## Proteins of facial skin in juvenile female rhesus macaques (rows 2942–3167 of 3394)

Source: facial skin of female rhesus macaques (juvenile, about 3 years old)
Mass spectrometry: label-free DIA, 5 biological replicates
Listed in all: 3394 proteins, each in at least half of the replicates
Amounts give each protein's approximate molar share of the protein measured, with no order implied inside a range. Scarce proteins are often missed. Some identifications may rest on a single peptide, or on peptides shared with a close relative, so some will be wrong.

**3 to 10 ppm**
A0A1D5Q0A6; A0A1D5Q3R0; A0A1D5Q6R0; A0A1D5Q6T1; A0A1D5Q788; A0A1D5Q7E8; A0A1D5Q851; A0A1D5Q8Z6; A0A1D5QCF9; A0A1D5QCR4; A0A1D5QDY1; A0A1D5QF55.
A0A1D5QGA5; A0A1D5QH53; A0A1D5QK51; A0A1D5QL47; A0A1D5QNW7; A0A1D5QQX0; A0A1D5QR02; A0A1D5QVV4; A0A1D5QWA3; A0A1D5QYT5; A0A1D5R0M4; A0A1D5R118.
A0A1D5R768; A0A1D5RA93; A0A1D5RAN0; AKT2 (non-specific serine/threonine protein kinase) [F6QE96]; ALCAM (CD166 antigen) [A0A1D5R7P2]; ALDH1B1 (aldehyde dehydrogenase (NAD(+))) [F7H5N9]; AP3M1 (AP-3 complex subunit mu-1) [A0A1D5QZK2]; AP3S1 (AP-3 complex subunit sigma-1) [F6QF98]; ATG3 (Ubiquitin-like-conjugating enzyme ATG3) [F7D7B0]; ATG9A (ATP-binding cassette sub-family B member 6) [F7B1W4]; BLOC1S3 (Biogenesis of lysosome-related organelles complex 1 subunit 3) [F6U731]; C1R (Complement C1r subcomponent) [H9FZ50].
CCDC124 (Coiled-coil domain containing 124) [A0A1D5QAG8]; CCDC6 (Coiled-coil domain containing 6) [A0A1D5RKH8]; CDC5L (Cell division cycle 5-like protein) [F7BX98]; CDKN2AIP (CDKN2A interacting protein) [F6V1G3]; COMMD5 (COMM domain-containing protein 5) [F7BU70]; COMMD8 (COMM domain containing 8) [A0A1D5Q369]; CRTAP (Cartilage-associated protein) [F7DE29]; CSK (Tyrosine-protein kinase) [F7GRP2]; DCAF8 (Peroxisomal biogenesis factor 19) [F7DQC9]; DIAPH2 (Diaphanous related formin 2) [F7HNB9]; DKC1 (H/ACA ribonucleoprotein complex subunit DKC1) [A0A1D5REQ8]; EGK_07118 (Thymocyte nuclear protein 1) [G7ND69].
EGK_07995 (Esterase OVCA2) [G7NHT3]; EGK_08490 (Ubiquitin-conjugating enzyme E2 Z) [G7NHE0]; EGK_10955 (Peptidase S1 domain-containing protein) [G7NME0]; EGK_15403 (Golgi-associated PDZ and coiled-coil motif-containing protein) [G7MQM8]; EGK_18699 (Mitochondrial peptide methionine sulfoxide reductase) [G7N0I9]; EGK_19806 (Myopalladin) [G7N2C9]; ELMO1 (Engulfment and cell motility 1) [F7DM33]; ELMOD2 (ELMO domain containing 2) [A0A1D5Q8F1]; ELP1 (Elongator complex protein 1) [F6TAF3]; ERBB2 (Receptor protein-tyrosine kinase) [A0A1D5QYY4]; ERI3 (ERI1 exoribonuclease 3) [F6PT31]; F6PN74.
F6QQW8; F6RJP2; F6SI61; F6SPM3 (39S ribosomal protein L18, mitochondrial); F6T7J4; F6T9P0; F6WWG3; F6YNS3; F7AS16; F7CL99; F7CZD6; F7G2K5.
F7GLW7; F7HKR1; F7HPR8; FAM114A1 (Family with sequence similarity 114 member A1) [F7GKZ3]; FAM83B (Family with sequence similarity 83 member B) [F6Q2E7]; FNBP1 (Formin binding protein 1) [A0A1D5R4Z2]; FOLR2 (Folate receptor beta) [F7BP69]; G7MI49; GCLC (Glutamate--cysteine ligase) [F7EZ43]; GDPD3 (Lysophospholipase D GDPD3) [F6SYN2]; GLG1 (Golgi apparatus protein 1) [A0A1D5Q1M7]; GPT2 (alanine transaminase) [F7FK03].
GTF2A1 (Ral transcription factor IIA subunit 1) [F7H5J8]; H6PD (Hexose-6-phosphate dehydrogenase/glucose 1-dehydrogenase) [A0A1D5QL44]; HGFAC (Hepatocyte growth factor activator serine protease) [F7DH19]; HSP90AA1 (Heat shock protein HSP 90-alpha isoform 2) [H9F7Z4]; HSPA14 (Heat shock 70 kDa protein 14) [F7GYX0]; HTATSF1 (17S U2 SnRNP complex component HTATSF1) [F7HDT6]; IFI16 (Interferon gamma inducible protein 16) [F7HER7]; ITGA11 (Integrin alpha-11) [F6XG33]; ITIH4 (Inter-alpha-trypsin inhibitor heavy chain 4) [A0A1D5QYD0]; ITPRID2 (ITPR interacting domain containing 2) [A0A1D5Q1Q4]; JAK1 (Tyrosine-protein kinase) [F6YLX1]; KANSL1L (Long-chain specific acyl-CoA dehydrogenase, mitochondrial) [G7N8T6].
KRT23 (Keratin 23) [F7GFR0]; LIMD1 (LIM domain-containing protein 1) [F7G8E9]; LMOD1 (Leiomodin-1) [F6TZ47]; LNPK (Endoplasmic reticulum junction formation protein lunapark) [A0A1D5R5A2]; MAN1A1 (alpha-1,2-Mannosidase) [F6YY29]; MAP2K3 (mitogen-activated protein kinase kinase) [F6UE97]; MAP2K6 (mitogen-activated protein kinase kinase) [A0A1D5RHD1]; MAPRE3 (Microtubule-associated protein RP/EB family member 3) [F7B5Z1]; MTCP1NB (Cx9C motif-containing protein 4) [F6QM91]; MYCBP (MYC binding protein) [A0A1D5QVN5]; MYOC (Myocilin) [F7GIJ0]; NEK9 (Serine/threonine-protein kinase Nek9) [F6U7G5].
NFKB1 (Nuclear factor NF-kappa-B p105 subunit) [F6S0D1]; NFS1 (Cysteine desulfurase) [F7CHF9]; NOLC1 (Nucleolar and coiled-body phosphoprotein 1) [A0A1D5R0X1]; NRP1 (Neuropilin) [F7HHM6]; NUDT2 (Bis(5'-nucleosyl)-tetraphosphatase [asymmetrical]) [F7HCE0]; NUP153 (Nuclear pore complex protein Nup153) [A0A1D5R0K3]; NUP214 (Nuclear pore complex protein Nup214) [H9EWA1]; OSBPL1A (Oxysterol-binding protein) [F7CF05]; OSBPL2 (Oxysterol-binding protein) [A0A1D5Q562]; PALM2AKAP2 (PALM2 and AKAP2 fusion) [F7C0F7]; PDS5B (PDS5 cohesin associated factor B) [A0A1D5QBR0]; PLD2 (Phospholipase) [F6VWY6].
PLEKHF2 (Pleckstrin homology domain-containing family F member 2) [F7ASZ1]; PLSCR4 (Phospholipid scramblase) [F6WSR1]; POGLUT1 (Protein O-glucosyltransferase 1) [A0A1D5RKV3]; POLR2D (DNA-directed RNA polymerase II subunit RPB4) [F6V9J1]; PPOX (Protoporphyrinogen oxidase) [F6WU54]; PPT1 (Palmitoyl-protein thioesterase 1) [A0A1D5QL55]; PROC (Vitamin K-dependent protein C) [A0A1D5QSH6]; PRRC2C (Proline rich coiled-coil 2C) [F7GIJ3]; PSMG1 (Proteasome assembly chaperone 1) [F6TGK5]; PTPRA (Receptor-type tyrosine-protein phosphatase alpha) [F6TLA3]; PVALB (Parvalbumin) [F7DKF9]; RABEP2 (Rab GTPase-binding effector protein 2) [F7DWT5].
RAVER1 (Ribonucleoprotein PTB-binding 1) [F6TPA3]; REEP6 (Receptor expression-enhancing protein) [I0FWF5]; REPS1 (RALBP1 associated Eps domain containing 1) [F6XHI9]; RING1 (E3 ubiquitin-protein ligase RING1) [F7H862]; RTN4IP1 (NAD(P)H oxidoreductase RTN4IP1, mitochondrial) [G7MQ06]; RUFY1 (RUN and FYVE domain-containing protein 1) [F6ZZA8]; SEC24D (SEC24 homolog D, COPII coat complex component) [F7FBH2]; SF3B5 (Splicing factor 3B subunit 5) [F6X220]; SHTN1 (Shootin-1) [F6SSR1]; SLFN5 (Schlafen family member 5) [F6SZU8]; SMNDC1 (Survival of motor neuron-related-splicing factor 30) [F7CVM3]; SMYD5 (Protein-lysine N-trimethyltransferase SMYD5) [F7FKQ3].
STK38 (non-specific serine/threonine protein kinase) [F7D1P8]; STK39 (non-specific serine/threonine protein kinase) [A0A1D5Q9U6]; STRN3 (Striatin-3) [F7C5N3]; SUSD2 (Sushi domain containing 2) [H9H481]; SYNE2 (Nesprin-2) [A0A1D5R2A3]; TNFAIP2 (Tumor necrosis factor alpha-induced protein 2) [F7DZ56]; TXNRD2 (thioredoxin-disulfide reductase (NADPH)) [F6Q9R7]; UBE3A (Ubiquitin-protein ligase E3A) [A0A1D5QFU7]; UROD (Uroporphyrinogen decarboxylase) [G7MGP2]; VPS37C (VPS37C subunit of ESCRT-I) [F6V5N7]; WDR5 (WD repeat domain 5) [A0A1D5Q9C4]; YOD1 (Ubiquitin thioesterase OTU) [F6XIA9].
ZMPSTE24 (CAAX prenyl protease) [A0A1D5Q518].

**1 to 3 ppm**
A0A1D5QJ08; A0A1D5QMS5; A0A1D5QXU6; A0A1D5RBV9; A0A1D5RD87; A0A1D5RIB2; ASL (Argininosuccinate lyase) [A0A1D5Q428]; C14H11orf98 (Integrator complex subunit 5) [A0A1D5Q1D9].
CAMSAP3 (Calmodulin-regulated spectrin-associated protein 3 isoform 2) [I2CXE6]; CASK (Peripheral plasma membrane protein CASK) [A0A1D5QVF6]; CTSK (Cathepsin K) [G7MDI3]; CUL7 (Large ribosomal subunit protein uL2m) [F7G0Y5]; CYP20A1 (Cytochrome P450 family 20 subfamily A member 1) [F6ULN7]; DDB2 (DNA damage-binding protein 2) [F6ST49]; EGK_01275 (Acyl-coenzyme A thioesterase THEM4) [G7MDL8]; EGK_06629 (Nuclear pore complex protein Nup98-Nup96) [G7NE74].
EGK_07760 (Frataxin, mitochondrial) [G7NGA0]; EGK_08824 (Phosphoinositide phospholipase C) [G7NJ45]; EGK_09827 (WD repeat-containing protein 18) [G7NL37]; EGK_10732 (Translocase of outer mitochondrial membrane 40) [G7NMA8]; EGK_17963 (Ribonuclease A-domain domain-containing protein) [G7MWS3]; F6R8Q0; F6REZ4; F6SZ50.
F7AS65; F7CY09; F7H436; FAHD1 (Oxaloacetate tautomerase FAHD1, mitochondrial) [H9ESY3]; FAM83F (Family with sequence similarity 83 member F) [F7GZ22]; FGFBP1 (Fibroblast growth factor binding protein 1) [F7HE10]; GTF3C3 (General transcription factor 3C polypeptide 3 isoform 1) [F7F8I5]; HDAC6 (Protein deacetylase HDAC6) [F7GBF5].
HMGCS2 (Hydroxymethylglutaryl-CoA synthase) [A0A1D5QMU4]; IL1RAP (Interleukin-1 receptor accessory protein) [F6ZL12]; KIFBP (Nucleolar RNA helicase 2) [F6SQP8]; L1CAM (Neural cell adhesion molecule L1) [F7FEV5]; LACTB2 (Endoribonuclease LACTB2) [G7MZI6]; LDHD (Probable D-lactate dehydrogenase, mitochondrial) [F7HT65]; LLGL1 (LLGL scribble cell polarity complex component 1) [F6WBS1]; LOC707412 (Carboxylic ester hydrolase) [F7AI42].
MCM5 (DNA replication licensing factor MCM5) [F6QKN8]; MIA3 (Transport and Golgi organization protein 1 homolog) [F6SJ00]; MICALL2 (MICAL like 2) [F7E845]; MOCS3 (Adenylyltransferase and sulfurtransferase MOCS3) [F7H4A1]; MRPS22 (Mitochondrial ribosomal protein S22) [A0A1D5QV35]; NCOA5 (Nuclear receptor coactivator 5) [F7FXV9]; OXR1 (Oxidation resistance protein 1) [F7DKP2]; PCDH1 (Protocadherin 1) [A0A1D5QHG9].
PHYKPL (5-phosphohydroxy-L-lysine phospho-lyase) [F6XR52]; POLDIP2 (Polymerase delta-interacting protein 2) [A0A1D5Q5R0]; PPME1 (Protein phosphatase methylesterase 1) [A0A1D5RGC1]; PRPS1 (Ribose-phosphate pyrophosphokinase 1) [F6RUH7]; PSMB8 (Proteasome subunit beta) [F7GFK7]; PTGIS (Prostacyclin synthase) [F7F0C0]; PTPN6 (Tyrosine-protein phosphatase non-receptor type) [A0A1D5RL08]; RAB3GAP2 (RAB3 GTPase activating non-catalytic protein subunit 2) [F7GDQ3].
RNF20 (E3 ubiquitin protein ligase) [F6VU61]; ROCK2 (Rho-associated protein kinase) [F6VT97]; RPRD1A (Regulation of nuclear pre-mRNA domain-containing protein) [F6ZTW1]; SNAP23 (Synaptosomal-associated protein) [A0A1D5QYR9]; SRP54 (Signal recognition particle 54 kDa protein) [A0A1D5Q506]; STAM2 (Signal transducing adaptor molecule 2) [F7B1Q8]; STRN4 (Striatin-4) [A0A1D5QZ35]; STXBP3 (Syntaxin-binding protein 3) [A0A1D5Q6G0].
TIMP1 (Metalloproteinase inhibitor 1) [H9FZ30]; TNFAIP8L3 (TNF alpha induced protein 8 like 3) [F7D0A7]; TNS3 (Tensin 3) [A0A1D5R7H7]; USP47 (Ubiquitin carboxyl-terminal hydrolase 47) [F6WNB6]; VAC14 (Protein VAC14 homolog) [F6RXT2].